## BANF1, Barrier-to-autointegration factor in Homo sapiens [O75531] (entries 1 to 260 of 1041)

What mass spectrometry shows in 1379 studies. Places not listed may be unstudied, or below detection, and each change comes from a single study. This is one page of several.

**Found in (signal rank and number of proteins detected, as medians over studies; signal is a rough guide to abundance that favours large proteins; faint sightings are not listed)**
- telencephalic organoids	#49 of 5900 (1 study)
- mobilized peripheral blood CD34+ cells	#60 of 8300 (1 study)
- double-positive cells	#53 of 5800 (1 study)
- RCC4 cells	#59 of 6300 (1 study)
- leukemic stem/progenitor cells	#69 of 7800 (1 study)
- neurons	#65 of 5800 (1 study)
- EBC-1 cells	#72 of 5000 (2 studies, 47 to 98)
- HSC-6 cells	#61 of 3200 (1 study)
- PEO1 cells	#99 of 6300 (1 study)
- aortic smooth muscle cells	#91 of 5300 (1 study)
- SK-BR-3 cells	#100 of 5600 (3 studies, 67 to 2100)
- Huh7 xenograft tumor (Homo sapiens with Mus musculus)	#93 of 4400 (1 study)
- teratoma	#88 of 3400 (1 study)
- amniotic fluid cells	#81 of 2700 (1 study)
- SCaBER cells	#130 of 5400 (1 study)
- RPMI-8226 cells	#120 of 4900 (3 studies, 64 to 590)
- OV231 cells	#150 of 7200 (1 study)
- KGN cells	#110 of 4100 (3 studies, 76 to 370)
- OMM2.5 cells	#110 of 3400 (1 study)
- Merkel cell carcinoma xenograft tumor (Homo sapiens with Mus musculus)	#200 of 11000 (1 study)
- occipital artery	#130 of 4200 (1 study)
- QBI-293 cells	#170 of 7000 (1 study)
- HEK293A cells	#140 of 4400 (1 study)
- temporal artery	#140 of 4200 (1 study)
- prostate cancer cells	#180 of 7100 (3 studies, 88 to 1000)
- stem cell-derived islets	#160 of 4700 (1 study)
- ES-2 cells	#160 of 4800 (1 study)
- KG-1a cells	#180 of 6000 (1 study)
- LP-1 cells	#210 of 8100 (1 study)
- germinal vesicle oocytes	#190 of 6000 (1 study)
- A549-ACE2 cells (Homo sapiens with Severe acute respiratory syndrome-related coronavirus)	#180 of 5700 (1 study)
- H1299 cells	#210 of 7300 (3 studies, 190 to 220)
- ME-1 cells	#190 of 5800 (1 study)
- HCC1937 cells	#160 of 4100 (1 study)
- kidney organoids	#160 of 3800 (2 studies, 110 to 210)
- OPM-2 cells	#230 of 8100 (1 study)
- SK-N-BE(2)-C cells	#180 of 4700 (1 study)
- 2-cell embryo	#210 of 6100 (1 study)
- KURAMOCHI cells	#190 of 5100 (1 study)
- SCC-25 cells	#160 of 3300 (1 study)
- NT2 cells	#220 of 6100 (2 studies, 140 to 290)
- CaOV3 cells	#200 of 5000 (1 study)
- OVCAR-3 cells	#240 of 7300 (3 studies, 83 to 250)
- frontal lobe	#160 of 3000 (1 study)
- SET-2 cells	#220 of 5900 (1 study)
- HEL cells	#220 of 5500 (1 study)
- HMEC-1 cells	#170 of 3300 (1 study)
- HMC3 cells	#280 of 8100 (2 studies, 160 to 400)
- LPS141 cells	#260 of 6600 (1 study)
- ML-2 cells	#240 of 5800 (1 study)
- IGROV1 cells	#230 of 5200 (1 study)
- endothelial colony forming cells	#290 of 8300 (1 study)
- COR-L24 cells	#300 of 8500 (1 study)
- LUHMES cells	#220 of 4700 (2 studies, 200 to 240)
- iPSC-derived myoblasts	#240 of 5700 (1 study)
- CuFi-5 cells	#200 of 3700 (1 study)
- LM3 cells	#240 of 5300 (1 study)
- HD-MB03 cells	#220 of 4300 (2 studies, 200 to 230)
- H1688 cells	#160 of 2200 (1 study)
- iPSC-derived cardiomyocyte differentiation culture	#220 of 4400 (1 study)
- kidney endothelial cells	#330 of 8500 (1 study)
- lung endothelial cells	#330 of 8500 (1 study)
- A549-ACE2 cells	#260 of 5400 (2 studies, 180 to 340)
- HMy2.C1R cells	#320 of 7700 (1 study)
- A549-ACE2 cells (Homo sapiens with Severe acute respiratory syndrome coronavirus 2)	#270 of 5400 (2 studies, 190 to 340)
- brain endothelial cells	#340 of 8500 (1 study)
- OVSAHO cells	#260 of 5000 (1 study)
- SK-N-BE(2) cells (Homo sapiens with Human alphaherpesvirus 3)	#280 of 5600 (1 study)
- HEK293T cells (Homo sapiens with Severe acute respiratory syndrome coronavirus 2)	#270 of 5200 (1 study)
- iPSC-derived cardiomyocytes	#290 of 6000 (7 studies, 100 to 980)
- T24 cells	#290 of 5700 (3 studies, 200 to 2300)
- iPSC-derived cardiac cells	#310 of 6800 (1 study)
- RS4;11 cells	#290 of 5800 (1 study)
- MM.1S cells	#290 of 5600 (8 studies, middle half 200 to 840)
- H1975 cells	#220 of 3000 (1 study)
- thymus	#220 of 3100 (1 study)
- SKM-1 cells	#310 of 6000 (1 study)
- iPSC-derived dopaminergic neurons	#380 of 8800 (1 study)
- chronic lymphocytic leukemia cells	#250 of 3800 (3 studies, 220 to 1200)
- iPSC-derived midbrain dopaminergic neurons	#340 of 6800 (2 studies, 240 to 440)
- HEL92.1.7 cells	#320 of 5800 (1 study)
- pluripotent stem cells	#310 of 5600 (1 study)
- pluripotent stem cell-derived neurons	#270 of 4100 (1 study)
- IMR-32 cells	#240 of 3200 (1 study)
- HFF-1 cells	#310 of 5400 (3 studies, 270 to 440)
- OV81.2 cells	#360 of 7200 (1 study)
- T47D cells	#260 of 3800 (7 studies, 220 to 2500)
- EOL-1 cells	#330 of 5900 (1 study)
- A375R cells	#330 of 5600 (1 study)
- cardiac endothelial cells	#410 of 8400 (1 study)
- SD-1 cells	#340 of 5700 (1 study)
- umbilical cord blood	#210 of 2200 (1 study)
- Huh7 cells	#380 of 7200 (11 studies, middle half 330 to 790)
- lymphoma cell lines	#440 of 9100 (1 study)
- brainstem organoids	#260 of 3000 (1 study)
- NB4 cells	#330 of 4900 (2 studies, 280 to 380)
- SK-OV-3 cells	#280 of 3400 (6 studies, 170 to 2700)
- RC-K8 cells	#420 of 7800 (1 study)
- GAMG cells	#400 of 7000 (2 studies, 320 to 480)
- cardiac organoids	#350 of 5200 (2 studies, 280 to 420)
- H441 cells	#420 of 7600 (3 studies, 150 to 440)
- gastric cancer cell lines	#420 of 7500 (1 study)
- patient-derived glioblastoma cells	#310 of 4100 (1 study)
- lymph node	#220 of 2000 (1 study)
- epidermis of skin equivalent	#300 of 3700 (1 study)
- SUP-T1 cells	#250 of 2700 (2 studies, 110 to 400)
- Jurkat cells	#370 of 5600 (19 studies, middle half 150 to 1000)
- liver endothelial cells	#450 of 8400 (1 study)
- AC16 cells	#400 of 6500 (2 studies, 140 to 660)
- NIH:OVCAR-3 cells	#350 of 4900 (1 study)
- pelvis	#370 of 5400 (1 study)
- JHOC-5 cells	#410 of 6900 (2 studies, 230 to 600)
- Huh7 cells (Homo sapiens with Poliovirus)	#210 of 1800 (1 study)
- femoral artery	#310 of 3600 (1 study)
- urinary bladder	#340 of 4600 (1 study)
- OCI cells	#280 of 2900 (1 study)
- MDA-MB-415 cells	#330 of 4000 (1 study)
- KG-1 cells	#400 of 6000 (1 study)
- HT-29 cells	#440 of 7100 (6 studies, 120 to 1800)
- neuroblastoma cells	#270 of 2700 (2 studies, 200 to 350)
- cultured adipocytes	#410 of 6000 (1 study)
- 143B cells	#360 of 4500 (1 study)
- Expi293F cells	#310 of 3400 (1 study)
- lung microvascular endothelial cells	#360 of 4600 (1 study)
- lentoid bodies	#500 of 8700 (1 study)
- blood outgrowth endothelial cells	#490 of 8300 (1 study)
- SeAx cells	#320 of 3500 (1 study)
- prostate tumor orthograft (Homo sapiens with Mus musculus)	#300 of 3000 (1 study)
- PLB-985 cells	#430 of 5900 (1 study)
- PL-21 cells	#430 of 5700 (1 study)
- THP-1 cells (Homo sapiens with Semliki Forest virus)	#400 of 4900 (1 study)
- cholangiocytes	#500 of 7500 (1 study)
- VCaP cells	#450 of 6300 (2 studies, 400 to 500)
- Panc 10.05 cells	#430 of 5500 (1 study)
- HFF-1 cells (Homo sapiens with Monkeypox virus)	#320 of 3000 (1 study)
- PANC-1 and stellate cell co-culture	#270 of 2200 (1 study)
- Panc-1 cells	#430 of 5300 (9 studies, middle half 340 to 530)
- A2780 cells	#460 of 6100 (4 studies, 330 to 840)
- JeKo-1 cells	#440 of 5500 (1 study)
- ovary	#360 of 3600 (2 studies, 110 to 600)
- head and neck squamous cell carcinoma tumor	#570 of 9200 (1 study)
- adipose-derived stem cells	#330 of 3100 (1 study)
- U-87 MG cells	#510 of 7400 (3 studies, 390 to 760)
- CD8+ CAR-T cells	#480 of 6400 (1 study)
- neural progenitor cells	#460 of 5700 (5 studies, 39 to 1000)
- Huh-7 Lunet cells	#310 of 2700 (1 study)
- coronary artery endothelial cells	#380 of 3900 (4 studies, 310 to 820)
- OCI-AML5 cells	#460 of 5900 (1 study)
- HEK293T cells	#440 of 5400 (42 studies, middle half 290 to 1400)
- skeletal muscle organoids	#180 of 920 (1 study)
- adipose tissue mast cells	#330 of 3000 (1 study)
- AML cells	#480 of 6000 (3 studies, 110 to 2900)
- MM6 cells	#480 of 5900 (1 study)
- BJ-5ta cells	#500 of 6400 (1 study)
- skin mast cells	#340 of 2900 (1 study)
- Mono-Mac-6 cells	#490 of 6000 (1 study)
- MAST109 cells	#590 of 8700 (1 study)
- diffuse intrinsic pontine glioma cells	#320 of 2600 (1 study)
- umbilical vein endothelial cells	#410 of 4100 (6 studies, 290 to 2500)
- iPSC-derived midbrain progenitor cells	#520 of 6700 (1 study)
- dermal interstitial fluid	#230 of 1300 (1 study)
- BT40 cells	#440 of 4600 (1 study)
- NBL-S cells	#400 of 3900 (1 study)
- olfactory neuroepithelial cells	#350 of 2900 (1 study)
- hESC-derived organoids	#550 of 7200 (1 study)
- OE33 cells	#440 of 4600 (2 studies, 360 to 520)
- MDA-MB-436 cells	#270 of 1600 (1 study)
- A549-hACE2 cells	#540 of 6700 (1 study)
- UT-7 cells	#510 of 5900 (1 study)
- LN-18 cells	#320 of 2300 (1 study)
- bone marrow leukemic blasts	#310 of 2200 (1 study)
- MEG-01 cells	#570 of 7300 (2 studies, 220 to 920)
- HFFF-TERT fibroblasts (Homo sapiens with human cytomegalovirus)	#520 of 5800 (1 study)
- MOLM-13 cells	#520 of 5800 (3 studies, 300 to 880)
- H460 cells	#470 of 4800 (2 studies, 260 to 680)
- cerebral organoids	#500 of 5400 (9 studies, middle half 230 to 730)
- vertebra	#520 of 5700 (1 study)
- RKO cells	#530 of 5900 (7 studies, 470 to 3700)
- synovial fibroblasts	#440 of 4100 (2 studies, 410 to 470)
- brain microvascular endothelial cells	#480 of 4900 (5 studies, 320 to 860)
- H1944 cells	#360 of 2700 (1 study)
- OCI-AML3 cells	#460 of 4300 (3 studies, 410 to 670)
- blastocyst	#530 of 5800 (1 study)
- pancreatic ductal adenocarcinoma xenograft (Homo sapiens with Mus musculus)	#370 of 2800 (1 study)
- MCF-7 cells	#460 of 4200 (33 studies, middle half 300 to 880)
- SKOV3-IP1 cells	#560 of 6300 (1 study)
- NLF cells	#420 of 3600 (1 study)
- ALL-SIL cells	#400 of 3300 (1 study)
- SH-SY5Y cells	#600 of 7100 (16 studies, middle half 320 to 860)
- KARPAS-45 cells	#410 of 3400 (1 study)
- low-grade serous ovarian carcinoma cell lines	#520 of 5500 (1 study)
- OCI-AML2 cells	#510 of 5200 (2 studies, 490 to 540)
- P12-ICHIKAWA cells	#410 of 3300 (1 study)
- KCNR cells	#670 of 8700 (1 study)
- BeWo b30 cells	#450 of 4000 (1 study)
- epidermal keratinocytes	#360 of 2600 (2 studies, 250 to 470)
- regulatory T cells	#400 of 3100 (1 study)
- ovarian tumor	#620 of 7300 (3 studies, 550 to 790)
- esophageal epithelium	#360 of 2500 (1 study)
- MV4-11 cells	#580 of 6300 (6 studies, 210 to 1100)
- peripheral blood leukocytes	#460 of 4100 (1 study)
- SK-MEL-147 cells	#660 of 8000 (1 study)
- SK-N-SH cells	#420 of 3300 (1 study)
- PEER cells	#430 of 3400 (1 study)
- memory T cells	#550 of 5500 (1 study)
- CCRF-CEM cells	#450 of 3600 (1 study)
- induced regulatory T cells	#440 of 3500 (1 study)
- A549-hACE2 cells (Homo sapiens with Severe acute respiratory syndrome coronavirus 2)	#610 of 6700 (1 study)
- U937 cells	#540 of 5400 (6 studies, 320 to 970)
- Ramos cells	#500 of 4500 (5 studies, 400 to 1100)
- differentiated SH-SY5Y cells	#270 of 1300 (1 study)
- HUVEC-CS cells	#580 of 5900 (1 study)
- AML blasts	#570 of 5800 (2 studies, 320 to 810)
- RD cells	#660 of 7700 (2 studies, 370 to 950)
- HEK293 cells	#560 of 5700 (48 studies, middle half 360 to 1300)
- BEAS-2B cells	#380 of 2500 (3 studies, 210 to 630)
- dental pulp	#220 of 870 (1 study)
- epidermis	#330 of 1900 (3 studies, 240 to 940)
- SK-N-SH cells (Homo sapiens with Japanese encephalitis virus)	#430 of 3200 (1 study)
- dermis	#320 of 1800 (2 studies, 320 to 330)
- bone marrow	#470 of 3800 (2 studies, 160 to 790)
- mammary xenograft tumor (Homo sapiens with Mus musculus)	#690 of 8100 (1 study)
- mature monocyte-derived dendritic cells	#470 of 3800 (1 study)
- MelJuSo cells	#540 of 5000 (2 studies, 210 to 880)
- U2OS cells	#570 of 5400 (17 studies, middle half 320 to 1500)
- melanoma	#660 of 7300 (3 studies, 550 to 1700)
- right atrial appendage	#490 of 3900 (1 study)
- SK-N-SH cells (Homo sapiens with West Nile virus)	#440 of 3200 (1 study)
- SK-MEL-239 cells	#540 of 4700 (1 study)
- induced pluripotent stem cells	#660 of 7000 (18 studies, middle half 430 to 1600)
- T-ALL cells	#550 of 4800 (2 studies, 490 to 610)
- luminal progenitor cells	#610 of 5800 (1 study)
- SU-DIPGXIII cells	#410 of 2600 (1 study)
- naive T cells	#590 of 5400 (1 study)
- AMO-1 cells	#510 of 3900 (2 studies, 88 to 930)
- carotid artery	#380 of 2200 (1 study)
- HPB-ALL cells	#460 of 3200 (1 study)
- monocyte-derived mature dendritic cells (Homo sapiens with Human alphaherpesvirus 1)	#510 of 3900 (1 study)
- SIG-M5 cells	#620 of 5800 (1 study)
- Flp-In 293 cells	#720 of 7700 (1 study)
- skin organoid epidermis	#690 of 7100 (1 study)
- conventional CD4+ T cells	#450 of 3000 (1 study)
- monocyte-derived mature dendritic cells	#510 of 3900 (1 study)
- Ewing sarcoma cells	#700 of 7300 (1 study)
- SUIT-2 cells	#400 of 2300 (2 studies, 350 to 440)
- fibroblasts (Homo sapiens with human cytomegalovirus)	#670 of 6600 (1 study)
- skin	#470 of 3200 (12 studies, middle half 390 to 740)
- skin-derived mast cells	#530 of 4100 (1 study)
- induced neurons	#690 of 7000 (4 studies, 460 to 4100)
- A549 cells (Homo sapiens with Influenza A virus)	#700 of 7100 (4 studies, 380 to 1400)
- HAP1 cells	#700 of 7000 (11 studies, middle half 370 to 1200)
- intestine	#390 of 2200 (1 study)
- MDA-MB-231 cells	#540 of 4100 (35 studies, middle half 280 to 1300)
- colon cancer cells	#660 of 6100 (1 study)
- colon organoids	#590 of 4800 (2 studies, 470 to 700)
- cultured cancer cells	#770 of 8300 (1 study)
- aortic valve	#520 of 3800 (1 study)
- tonsil	#510 of 3600 (2 studies, 140 to 880)
- NCI-H2030 cells	#640 of 5600 (2 studies, 600 to 680)
- CD4+CCR6+ T cells	#600 of 5000 (1 study)